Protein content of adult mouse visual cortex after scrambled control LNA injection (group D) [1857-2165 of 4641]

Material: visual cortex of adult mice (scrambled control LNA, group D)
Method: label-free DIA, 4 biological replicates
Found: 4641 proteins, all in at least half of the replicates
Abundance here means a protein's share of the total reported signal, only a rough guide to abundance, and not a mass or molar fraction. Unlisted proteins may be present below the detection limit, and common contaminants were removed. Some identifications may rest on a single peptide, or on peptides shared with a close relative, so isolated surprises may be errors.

1857. Alpha-1,3/1,6-mannosyltransferase ALG2 (Alg2)	70 ppm
1858. Pre-mRNA-processing factor 19 (Prpf19)	70 ppm
1859. Voltage-dependent calcium channel gamma-3 subunit (Cacng3)	70 ppm
1860. Four and a half LIM domains protein 1 (Fhl1)	70 ppm
1861. Calcineurin B homologous protein 1 (Chp1)	70 ppm
1862. Hypoxia up-regulated protein 1 (Hyou1)	70 ppm
1863. Dolichyl-diphosphooligosaccharide--protein glycosyltransferase subunit 2 (Rpn2)	70 ppm
1864. AP-1 complex subunit sigma-1A (Ap1s1)	70 ppm
1865. Transmembrane emp24 domain-containing protein 10 (Tmed10)	70 ppm
1866. Amyloid beta precursor like protein 1 (Aplp1)	70 ppm
1867. Dedicator of cytokinesis protein 10 (Dock10)	69 ppm
1868. Arf-GAP domain and FG repeat-containing protein 1 (Agfg1)	69 ppm
1869. Serine/threonine-protein kinase SIK3 (Sik3)	69 ppm
1870. Microtubule-actin cross-linking factor 1, isoforms 1/2/3/4 (Macf1)	69 ppm
1871. RING finger protein 214 (Rnf214)	69 ppm
1872. SLIT-ROBO Rho GTPase-activating protein 3 (Srgap3)	69 ppm
1873. Eukaryotic translation elongation factor 1 epsilon-1 (Eef1e1)	69 ppm
1874. Synaptic vesicle membrane protein VAT-1 homolog-like (Vat1l)	69 ppm
1875. 55 kDa erythrocyte membrane protein (Mpp1)	69 ppm
1876. EARP and GARP complex-interacting protein 1 (Eipr1)	69 ppm
1877. Coronin-2A (Coro2a)	69 ppm
1878. Anoctamin-10 (Ano10)	69 ppm
1879. Adipocyte plasma membrane-associated protein (Apmap)	68 ppm
1880. Immunoglobulin superfamily member 21 (Igsf21)	68 ppm
1881. Tubulin-specific chaperone A (Tbca)	68 ppm
1882. Complement C1q subcomponent subunit C (C1qc)	68 ppm
1883. Phospholipid hydroperoxide glutathione peroxidase GPX4 (Gpx4)	68 ppm
1884. Cytoplasmic protein NCK2 (Nck2)	68 ppm
1885. Interleukin enhancer-binding factor 3 (Ilf3)	68 ppm
1886. Calumenin (Calu)	68 ppm
1887. Receptor expression-enhancing protein 2 (Reep2)	68 ppm
1888. B-cell receptor-associated protein 31 (Bcap31)	68 ppm
1889. Sorbitol dehydrogenase (Sord)	68 ppm
1890. Talin-1 (Tln1)	68 ppm
1891. Deaminated glutathione amidase (Nit1)	68 ppm
1892. F-actin-capping protein subunit alpha-1 (Capza1)	67 ppm
1893. MAGUK p55 subfamily member 3 (Mpp3)	67 ppm
1894. Cullin-2 (Cul2)	67 ppm
1895. 6-pyruvoyl tetrahydrobiopterin synthase (Pts)	67 ppm
1896. AMP deaminase 2 (Ampd2)	67 ppm
1897. Dual specificity mitogen-activated protein kinase kinase 6 (Map2k6)	67 ppm
1898. L-2-hydroxyglutarate dehydrogenase, mitochondrial (L2hgdh)	67 ppm
1899. Alpha-1-syntrophin (Snta1)	67 ppm
1900. Synapsin-3 (Syn3)	67 ppm
1901. Cytoskeleton-associated protein 5 (Ckap5)	67 ppm
1902. Sodium channel regulatory subunit beta-1 (Scn1b)	67 ppm
1903. Sortilin (Sort1)	66 ppm
1904. Wolframin (Wfs1)	66 ppm
1905. Serine/threonine-protein kinase MARK2 (Mark2)	66 ppm
1906. Membrane-associated phosphatidylinositol transfer protein 1 (Pitpnm1)	66 ppm
1907. Polyadenylate-binding protein-interacting protein 1 (Paip1)	66 ppm
1908. Cyclin-G-associated kinase (Gak)	66 ppm
1909. Ankyrin and armadillo repeat-containing protein (Ankar)	66 ppm
1910. Sorting nexin-5 (Snx5)	66 ppm
1911. Serine-protein kinase ATM (Atm)	66 ppm
1912. Actin-binding protein WASF3 (Wasf3)	66 ppm
1913. Mitochondrial potassium channel ATP-binding subunit (Abcb8)	66 ppm
1914. GTP-binding protein Di-Ras1 (Diras1)	66 ppm
1915. Ras-related protein Ral-B (Ralb)	66 ppm
1916. Eukaryotic translation initiation factor 4E (Eif4e)	66 ppm
1917. Ubiquitin-like modifier-activating enzyme 5 (Uba5)	66 ppm
1918. Focal adhesion kinase 1 (Ptk2)	66 ppm
1919. Protein lin-7 homolog C (Lin7c)	66 ppm
1920. Citramalyl-CoA lyase, mitochondrial (Clybl)	66 ppm
1921. RNA binding protein fox-1 homolog 1 (Rbfox1)	65 ppm
1922. Histone H1.1 (H1-1)	65 ppm
1923. Dynactin subunit 4 (Dctn4)	65 ppm
1924. Eukaryotic translation initiation factor 5 (Eif5)	65 ppm
1925. Phosphoenolpyruvate carboxykinase [GTP], mitochondrial (Pck2)	65 ppm
1926. Mitochondrial protein C2orf69 homolog (Q9D9H8)	65 ppm
1927. Acid ceramidase (Asah1)	65 ppm
1928. Phagosome assembly factor 1 (Phaf1)	65 ppm
1929. D-aminoacyl-tRNA deacylase 1 (Dtd1)	65 ppm
1930. Large ribosomal subunit protein eL42 (Rpl36a)	65 ppm
1931. Receptor-type tyrosine-protein phosphatase alpha (Ptpra)	65 ppm
1932. Regulator of nonsense transcripts 1 (Upf1)	65 ppm
1933. Transgelin-2 (Tagln2)	64 ppm
1934. CDGSH iron-sulfur domain-containing protein 3, mitochondrial (Cisd3)	64 ppm
1935. CLIP-associating protein 1 (Clasp1)	64 ppm
1936. Rap1 GTPase-activating protein 1 (Rap1gap)	64 ppm
1937. Translocon-associated protein subunit alpha (Ssr1)	64 ppm
1938. Lysine--tRNA ligase (Kars1)	64 ppm
1939. Glutamine amidotransferase-like class 1 domain-containing protein 1 (Gatd1)	64 ppm
1940. COP9 signalosome complex subunit 5 (Cops5)	64 ppm
1941. Reticulocalbin-2 (Rcn2)	64 ppm
1942. Kinesin light chain 1 (Klc1)	64 ppm
1943. Protein dpy-30 homolog (Dpy30)	64 ppm
1944. DNA repair nuclease/redox regulator APEX1 (Apex1)	64 ppm
1945. Protein phosphatase 1 regulatory subunit 12A (Ppp1r12a)	64 ppm
1946. Soluble lamin-associated protein of 75 kDa (Fam169a)	64 ppm
1947. S-methyl-5'-thioadenosine phosphorylase (Mtap)	64 ppm
1948. Ubiquitin-fold modifier-conjugating enzyme 1 (Ufc1)	64 ppm
1949. Striatin (Strn)	64 ppm
1950. Protein disulfide-isomerase TMX3 (Tmx3)	64 ppm
1951. Gamma-aminobutyric acid type B receptor subunit 1 (Gabbr1)	63 ppm
1952. Phenylalanine--tRNA ligase beta subunit (Farsb)	63 ppm
1953. Mitochondrial import inner membrane translocase subunit Tim22 (Timm22)	63 ppm
1954. RuvB-like 2 (Ruvbl2)	63 ppm
1955. Ubiquitin-like-conjugating enzyme ATG3 (Atg3)	63 ppm
1956. RIMS-binding protein 2 (Rimbp2)	63 ppm
1957. Moesin (Msn)	63 ppm
1958. Aldehyde dehydrogenase family 3 member A2 (Aldh3a2)	63 ppm
1959. Methionine aminopeptidase 2 (Metap2)	63 ppm
1960. Voltage-dependent R-type calcium channel subunit alpha-1E (Cacna1e)	63 ppm
1961. Ras-related protein R-Ras (Rras)	62 ppm
1962. Transgelin (Tagln)	62 ppm
1963. Potassium voltage-gated channel subfamily A member 2 (Kcna2)	62 ppm
1964. Cullin-1 (Cul1)	62 ppm
1965. Eukaryotic translation initiation factor 3 subunit F (Eif3f)	62 ppm
1966. Beta-arrestin-1 (Arrb1)	62 ppm
1967. Vesicle transport through interaction with t-SNAREs homolog 1B (Vti1b)	62 ppm
1968. Leucine--tRNA ligase, cytoplasmic (Lars1)	62 ppm
1969. Serine/threonine-protein kinase DCLK2 (Dclk2)	62 ppm
1970. Nectin-1 (Nectin1)	62 ppm
1971. Solute carrier family 7 member 14 (Slc7a14)	62 ppm
1972. Pre-mRNA-processing-splicing factor 8 (Prpf8)	62 ppm
1973. Exportin-1 (Xpo1)	62 ppm
1974. Pyrroline-5-carboxylate reductase 2 (Pycr2)	62 ppm
1975. Serine/arginine-rich splicing factor 10 (Srsf10)	62 ppm
1976. Glycogen synthase kinase-3 alpha (Gsk3a)	62 ppm
1977. Haptoglobin (Hp)	62 ppm
1978. Arpin (Arpin)	62 ppm
1979. Rootletin (Crocc)	61 ppm
1980. GRIP1-associated protein 1 (Gripap1)	61 ppm
1981. Sorting nexin-4 (Snx4)	61 ppm
1982. Threonine--tRNA ligase 2, cytoplasmic (Tars3)	61 ppm
1983. E3 ubiquitin-protein ligase HUWE1 (Huwe1)	61 ppm
1984. Glycine cleavage system H protein, mitochondrial (Gcsh)	61 ppm
1985. BolA-like protein 2 (Bola2)	61 ppm
1986. BOS complex subunit NOMO1 (Nomo1)	61 ppm
1987. Casein kinase II subunit alpha' (Csnk2a2)	61 ppm
1988. Rho guanine nucleotide exchange factor 7 (Arhgef7)	61 ppm
1989. Adenylyltransferase and sulfurtransferase MOCS3 (Mocs3)	61 ppm
1990. Mitochondrial import inner membrane translocase subunit TIM44 (Timm44)	61 ppm
1991. Ubiquitin-like protein 4A (Ubl4a)	61 ppm
1992. KH domain-containing RNA-binding protein QKI (Qki)	61 ppm
1993. Heat shock protein 75 kDa, mitochondrial (Trap1)	61 ppm
1994. Acidic leucine-rich nuclear phosphoprotein 32 family member E (Anp32e)	61 ppm
1995. 26S proteasome non-ATPase regulatory subunit 13 (Psmd13)	61 ppm
1996. Iron-sulfur cluster assembly 2 homolog, mitochondrial (Isca2)	61 ppm
1997. Serine/threonine-protein kinase mTOR (Mtor)	61 ppm
1998. Poly(U)-binding-splicing factor PUF60 (Puf60)	61 ppm
1999. Calcium/calmodulin-dependent protein kinase type 1D (Camk1d)	61 ppm
2000. Fatty-acid amide hydrolase 1 (Faah)	61 ppm
2001. Serine/threonine-protein phosphatase 6 catalytic subunit (Ppp6c)	61 ppm
2002. Protein FAM136A (Fam136a)	61 ppm
2003. Epsin-2 (Epn2)	60 ppm
2004. Coatomer subunit alpha (Copa)	60 ppm
2005. Isoleucine--tRNA ligase, cytoplasmic (Iars1)	60 ppm
2006. Acetoacetyl-CoA synthetase (Aacs)	60 ppm
2007. Large neutral amino acids transporter small subunit 1 (Slc7a5)	60 ppm
2008. Cyclin-dependent kinase-like 5 (Cdkl5)	60 ppm
2009. Ubiquitin-conjugating enzyme E2 variant 1 (Ube2v1)	60 ppm
2010. Rho GTPase-activating protein 10 (Arhgap10)	60 ppm
2011. Lysophospholipase D GDPD1 (Gdpd1)	60 ppm
2012. Spermatid perinuclear RNA-binding protein (Strbp)	60 ppm
2013. Density-regulated protein (Denr)	60 ppm
2014. Diacylglycerol kinase zeta (Dgkz)	60 ppm
2015. Methylmalonyl-CoA mutase, mitochondrial (Mmut)	60 ppm
2016. Ethanolamine-phosphate cytidylyltransferase (Pcyt2)	60 ppm
2017. Immunity-related GTPase family Q protein (Irgq)	60 ppm
2018. 5-oxoprolinase (Oplah)	60 ppm
2019. Protein numb homolog (Numb)	60 ppm
2020. Elongation factor Ts, mitochondrial (Tsfm)	60 ppm
2021. Signal-induced proliferation-associated 1-like protein 1 (Sipa1l1)	60 ppm
2022. ATP-binding cassette sub-family E member 1 (Abce1)	60 ppm
2023. Prostaglandin reductase 2 (Ptgr2)	60 ppm
2024. Protein phosphatase PTC7 homolog (Pptc7)	60 ppm
2025. 3-phosphoinositide-dependent protein kinase 1 (Pdpk1)	60 ppm
2026. Apical junction component 1 homolog (Ajm1)	60 ppm
2027. Prostaglandin reductase-3 (Ptgr3)	60 ppm
2028. Nardilysin (Nrdc)	60 ppm
2029. Ubiquitin-like modifier-activating enzyme ATG7 (Atg7)	59 ppm
2030. Nucleobindin-1 (Nucb1)	59 ppm
2031. CCA tRNA nucleotidyltransferase 1, mitochondrial (Trnt1)	59 ppm
2032. Quinone oxidoreductase (Cryz)	59 ppm
2033. Vacuolar protein sorting-associated protein 51 homolog (Vps51)	59 ppm
2034. Protein FAM98B (Fam98b)	59 ppm
2035. Actin-related protein 10 (Actr10)	59 ppm
2036. Syntaxin-binding protein 5 (Stxbp5)	59 ppm
2037. Lysosome-associated membrane glycoprotein 1 (Lamp1)	59 ppm
2038. Acyl-coenzyme A thioesterase 11 (Acot11)	59 ppm
2039. Prefoldin subunit 1 (Pfdn1)	59 ppm
2040. Lipopolysaccharide-binding protein (Lbp)	59 ppm
2041. Tumor susceptibility gene 101 protein (Tsg101)	59 ppm
2042. Integral membrane protein 2B (Itm2b)	58 ppm
2043. Ubiquinone biosynthesis protein COQ9, mitochondrial (Coq9)	58 ppm
2044. Serine/threonine-protein kinase BRSK2 (Brsk2)	58 ppm
2045. ATP-binding cassette sub-family D member 3 (Abcd3)	58 ppm
2046. High mobility group protein B3 (Hmgb3)	58 ppm
2047. Mitochondrial adenyl nucleotide antiporter SLC25A25 (Slc25a25)	58 ppm
2048. NADH dehydrogenase [ubiquinone] 1 alpha subcomplex assembly factor 2 (Ndufaf2)	58 ppm
2049. Malectin (Mlec)	58 ppm
2050. Prefoldin subunit 6 (Pfdn6)	58 ppm
2051. Eukaryotic translation initiation factor 1 (Eif1)	58 ppm
2052. Aldehyde dehydrogenase X, mitochondrial (Aldh1b1)	58 ppm
2053. Palmitoyl thioesterase CPT1C (Cpt1c)	58 ppm
2054. Cold-inducible RNA-binding protein (Cirbp)	58 ppm
2055. Exopolyphosphatase PRUNE1 (Prune1)	58 ppm
2056. Unconventional myosin-Id (Myo1d)	58 ppm
2057. RAC-beta serine/threonine-protein kinase (Akt2)	58 ppm
2058. Large ribosomal subunit protein eL30 (Rpl30)	58 ppm
2059. Syntaxin-binding protein 5-like (Stxbp5l)	58 ppm
2060. Methylcrotonoyl-CoA carboxylase subunit alpha, mitochondrial (Mccc1)	58 ppm
2061. Transmembrane protein 14C (Tmem14c)	58 ppm
2062. GMP reductase 1 (Gmpr)	58 ppm
2063. Arginine--tRNA ligase, cytoplasmic (Rars1)	58 ppm
2064. DnaJ homolog subfamily C member 11 (Dnajc11)	58 ppm
2065. Microtubule-associated serine/threonine-protein kinase 1 (Mast1)	57 ppm
2066. Nestin (Nes)	57 ppm
2067. Heat shock factor-binding protein 1 (Hsbp1)	57 ppm
2068. Protein jagunal homolog 1 (Jagn1)	57 ppm
2069. Endoplasmic reticulum junction formation protein lunapark (Lnpk)	57 ppm
2070. Neuronal migration protein doublecortin (Dcx)	57 ppm
2071. Ephrin type-B receptor 3 (Ephb3)	57 ppm
2072. 2-aminoethanethiol dioxygenase (Ado)	57 ppm
2073. Prostaglandin E synthase 2 (Ptges2)	57 ppm
2074. Guanine nucleotide exchange factor MSS4 (Rabif)	57 ppm
2075. Protein transport protein Sec31A (Sec31a)	57 ppm
2076. Ubiquitin-fold modifier 1 (Ufm1)	57 ppm
2077. Ubiquitin domain-containing protein UBFD1 (Ubfd1)	56 ppm
2078. Sorting nexin-6 (Snx6)	56 ppm
2079. Eukaryotic translation initiation factor 3 subunit B (Eif3b)	56 ppm
2080. Protein FAM131B (Fam131b)	56 ppm
2081. Serine/threonine-protein phosphatase 6 regulatory subunit 2 (Ppp6r2)	56 ppm
2082. ATP-dependent Clp protease proteolytic subunit, mitochondrial (Clpp)	56 ppm
2083. Lambda-crystallin homolog (Cryl1)	56 ppm
2084. Serine/threonine-protein phosphatase PGAM5, mitochondrial (Pgam5)	56 ppm
2085. Mevalonate kinase (Mvk)	56 ppm
2086. Tricarboxylate transport protein, mitochondrial (Slc25a1)	56 ppm
2087. Rab GTPase-activating protein 1 (Rabgap1)	56 ppm
2088. Fractalkine (Cx3cl1)	56 ppm
2089. Echinoderm microtubule-associated protein-like 2 (Eml2)	56 ppm
2090. ADP-ribosylation factor-like protein 1 (Arl1)	56 ppm
2091. UBX domain-containing protein 6 (Ubxn6)	56 ppm
2092. Metabotropic glutamate receptor 5 (Grm5)	56 ppm
2093. 5'-AMP-activated protein kinase subunit beta-2 (Prkab2)	56 ppm
2094. IST1 homolog (Ist1)	56 ppm
2095. Serine/arginine-rich splicing factor 5 (Srsf5)	56 ppm
2096. Serine/threonine-protein kinase BRSK1 (Brsk1)	56 ppm
2097. Glycerophosphocholine cholinephosphodiesterase ENPP6 (Enpp6)	56 ppm
2098. Myotubularin-related protein 5 (Sbf1)	56 ppm
2099. Intermembrane lipid transfer protein VPS13C (Vps13c)	56 ppm
2100. Hematopoietic progenitor cell antigen CD34 (Cd34)	56 ppm
2101. Vacuolar protein sorting-associated protein 53 homolog (Vps53)	56 ppm
2102. Receptor expression-enhancing protein 5 (Reep5)	56 ppm
2103. Retinol-binding protein 1 (Rbp1)	55 ppm
2104. NT-3 growth factor receptor (Ntrk3)	55 ppm
2105. Adenylosuccinate lyase (Adsl)	55 ppm
2106. Ectonucleoside triphosphate diphosphohydrolase 2 (Entpd2)	55 ppm
2107. Phosphoribosyl pyrophosphate synthase-associated protein 1 (Prpsap1)	55 ppm
2108. Tripartite motif-containing protein 3 (Trim3)	55 ppm
2109. BRI3-binding protein (Bri3bp)	55 ppm
2110. Filamin-B (Flnb)	55 ppm
2111. Enhancer of rudimentary homolog (Erh)	55 ppm
2112. Adhesion G protein-coupled receptor B1 (Adgrb1)	55 ppm
2113. Lysophospholipid acyltransferase LPCAT4 (Lpcat4)	55 ppm
2114. MICOS complex subunit MIC13 (Micos13)	55 ppm
2115. Aldo-keto reductase family 1 member B7 (Akr1b7)	55 ppm
2116. A-kinase anchor protein 12 (Akap12)	55 ppm
2117. RNA binding motif protein, X-linked-like-1 (Rbmxl1)	55 ppm
2118. Voltage-gated potassium channel subunit beta-1 (Kcnab1)	55 ppm
2119. Alpha-1-antitrypsin 1-1 (Serpina1a)	54 ppm
2120. Tectonin beta-propeller repeat-containing protein 1 (Tecpr1)	54 ppm
2121. Cell division cycle protein 16 homolog (Cdc16)	54 ppm
2122. Developmentally-regulated GTP-binding protein 2 (Drg2)	54 ppm
2123. Protein C10 (Grcc10)	54 ppm
2124. Protein FAM171A2 (Fam171a2)	54 ppm
2125. Small ribosomal subunit protein uS14 (Rps29)	54 ppm
2126. STE20/SPS1-related proline-alanine-rich protein kinase (Stk39)	54 ppm
2127. NACHT and WD repeat domain-containing protein 2 (Nwd2)	54 ppm
2128. Ran GTPase-activating protein 1 (Rangap1)	54 ppm
2129. Golgi-resident adenosine 3',5'-bisphosphate 3'-phosphatase (Bpnt2)	54 ppm
2130. Ribosyldihydronicotinamide dehydrogenase [quinone] (Nqo2)	54 ppm
2131. Thyroid hormone receptor-associated protein 3 (Thrap3)	53 ppm
2132. Charged multivesicular body protein 1a (Chmp1a)	53 ppm
2133. Voltage-dependent calcium channel gamma-8 subunit (Cacng8)	53 ppm
2134. Cytochrome c oxidase subunit 3 (mt-Co3)	53 ppm
2135. Seizure 6-like protein 2 (Sez6l2)	53 ppm
2136. Coatomer subunit gamma-1 (Copg1)	53 ppm
2137. PRKCA-binding protein (Pick1)	53 ppm
2138. Thioredoxin domain-containing protein 12 (Txndc12)	53 ppm
2139. Methionine--tRNA ligase, cytoplasmic (Mars1)	53 ppm
2140. Calcipressin-1 (Rcan1)	53 ppm
2141. Late secretory pathway protein AVL9 homolog (Avl9)	53 ppm
2142. Ubiquitin-associated protein 2-like (Ubap2l)	53 ppm
2143. A-kinase anchor protein 7 isoform alpha (Akap7)	53 ppm
2144. Serine/threonine-protein kinase MARK1 (Mark1)	53 ppm
2145. Enoyl-[acyl-carrier-protein] reductase, mitochondrial (Mecr)	53 ppm
2146. Catechol O-methyltransferase domain-containing protein 1 (Comtd1)	53 ppm
2147. Derlin-1 (Derl1)	53 ppm
2148. Trafficking protein particle complex subunit 5 (Trappc5)	53 ppm
2149. Leukocyte elastase inhibitor A (Serpinb1a)	53 ppm
2150. AP-3 complex subunit sigma-2 (Ap3s2)	52 ppm
2151. Complement C1q subcomponent subunit A (C1qa)	52 ppm
2152. Ribonuclease T2 (Rnaset2)	52 ppm, seen in 3 of 4
2153. Alpha-2-macroglobulin receptor-associated protein (Lrpap1)	52 ppm
2154. Prolyl 3-hydroxylase 2 (P3h2)	52 ppm
2155. Apoptosis inhibitor 5 (Api5)	52 ppm
2156. Ataxin-10 (Atxn10)	52 ppm
2157. SAP domain-containing ribonucleoprotein (Sarnp)	52 ppm
2158. Alpha-ketoglutarate dehydrogenase component 4 (Kgd4)	52 ppm
2159. Mitotic checkpoint protein BUB3 (Bub3)	52 ppm
2160. Stomatin-like protein 2, mitochondrial (Stoml2)	52 ppm
2161. WD repeat and FYVE domain-containing protein 3 (Wdfy3)	52 ppm
2162. Prosaposin receptor GPR37 (Gpr37)	52 ppm
2163. BTB/POZ domain-containing protein 8 (Btbd8)	52 ppm
2164. G-protein coupled receptor family C group 5 member B (Gprc5b)	52 ppm
2165. COP9 signalosome complex subunit 6 (Cops6)	52 ppm